# Solanum lycopersicum Malate dehydrogenase (mdh) [Q5NE17]

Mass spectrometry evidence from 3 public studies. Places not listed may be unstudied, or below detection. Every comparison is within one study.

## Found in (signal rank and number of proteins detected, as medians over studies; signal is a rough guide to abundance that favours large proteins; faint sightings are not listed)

- leaf  no. 66 of 2100 (1 study)
- stamen  no. 860 of 2100 (1 study)

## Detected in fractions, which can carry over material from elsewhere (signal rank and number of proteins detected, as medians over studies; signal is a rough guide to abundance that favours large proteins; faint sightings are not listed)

- phloem exudate  no. 170 of 1900 (1 study)